## Venom proteome of the West African carpet viper (Echis ocellatus)

Lyophilized venom pooled from several West African carpet vipers was digested with trypsin and analysed by label-free LC-MS/MS against all snake protein sequences in UniProt. This species causes much of Africa's snakebite mortality, largely through venom metalloproteinases that activate prothrombin and exhaust clotting factors. In this pooled venom, however, phospholipases A2 outweighed metalloproteinases, unlike earlier proteomes that found the venom dominated by metalloproteinases.

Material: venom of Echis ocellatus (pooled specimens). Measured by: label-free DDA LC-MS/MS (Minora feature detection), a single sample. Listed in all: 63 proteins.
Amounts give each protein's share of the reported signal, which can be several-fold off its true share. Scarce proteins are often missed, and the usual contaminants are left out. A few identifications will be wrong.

Id	Protein	Share (%)
B5U6Y4	Phospholipase A2 homolog	29
P48650	Basic phospholipase A2 homolog ecarpholin S	7.9
Q14FJ3	MLD-containing dimeric disintegrin subunit	7.8
Eoc00024	Group III snake venom metalloproteinase	6.5
B5U6Y8	L-amino-acid oxidase	6.1
Q6X1T6	Zinc metalloproteinase-disintegrin-like EoMP06	3.7
Svmp3-Eoc63	Group III snake venom metalloproteinase	3.5
B5U6Y6	Snaclec CTL-Eoc124	3.1
Svmp3-Eoc404	Group III snake venom metalloproteinase	2.7
Q9PSM9	Snaclec coagulation factor IX/factor X-binding protein subunit A	2.3
P0C6A4	Disintegrin EO5B	1.8
Q14FJ4	Zinc metalloproteinase/disintegrin	1.5
E9JGB7	Metalloproteinase	1.2
Q6X5T0	Snaclec 1	1.1
P0DMT4	Cysteine-rich venom protein	0.65
Svmp3-Eoc1	Zinc metalloproteinase-disintegrin-like Eoc1	0.61
Svmp3-Eoc186	Group III snake venom metalloproteinase	0.57
A0A0A1WCC5	Snake venom metalloproteinase C	0.51
Eoc00073	Group III snake venom metalloproteinase	0.47
E9JG12	Serine protease	0.46
P0C6R6	Disintegrin ocellatin	0.45
A0A0A1WD17	Snake venom metalloproteinase A	0.44
Eoc00089	Group III snake venom metalloproteinase	0.44
E9JG78	Metalloproteinase	0.4
A0A0A1WDW9	C-type lectin J	0.34
E9JGB1	Metalloproteinase	0.32
Eoc00013	Group III snake venom metalloproteinase	0.27
E9JG36	Metalloproteinase	0.26
E9JGB4	Metalloproteinase	0.26
Q3BER3	Disintegrin EO4A	0.25
Eoc00095	Group III snake venom metalloproteinase	0.21
E9JG05	Serine protease	0.2
E9JFZ5	Snake venom serine protease	0.19
E9JG20	Serine protease	0.17
Ser-1	Snake venom serine protease	0.16
A0A0A1WDX5	C-type lectin E	0.15
A0A3G1E3T4	Venom metalloprotease PIII-SVMP EOC00089	0.14
E9JG63	Metalloproteinase	0.14
E9JG09	Serine protease	0.13
A0A0A1WCD8	C-type lectin D	0.099
E9JG04	Snake venom serine protease	0.093
B5U6Y3	Serine protease sp-Eoc49	0.073
E9JG31	Metalloproteinase	0.057
Q9PSM8	Snaclec coagulation factor IX/factor X-binding protein subunit B	0.056
A0A081DUA8	Nerve growth factor a	0.055
A0A3G1E3T5	Venom metalloprotease PI-SVMP EOC00028	0.05
E9JG93	Metalloproteinase	0.047
E9JGI1	Metalloproteinase	0.038
A0A0A1WDU0	Phospholipase B-like	0.036
E9JG68	Metalloproteinase	0.028
E9JGC1	Metalloproteinase	0.027
Asp-Eoc51	Renin	0.024
E9JGC9	Metalloproteinase	0.021
E9JG07	Snake venom serine protease	0.018
E9JG79	Metalloproteinase	0.014
E9JGH6	Metalloproteinase	0.014
B5U6Y7	Snaclec CTL-Eoc125	0.011
Eoc00022	Group III snake venom metalloproteinase	0.0097
E9JGC3	Metalloproteinase	0.0037
E9JG96	Metalloproteinase	0.0031
Q6X5S0	Snaclec 7	0.0022
E9JG69	Metalloproteinase	0.002
E9JGA2	Metalloproteinase	0.00019

Phospholipase A2 homologs lead, followed by a dimeric disintegrin, group III metalloproteinases and L-amino-acid oxidase. Many distinct metalloproteinase entries each contribute a few percent or less, as do several disintegrins and snaclecs.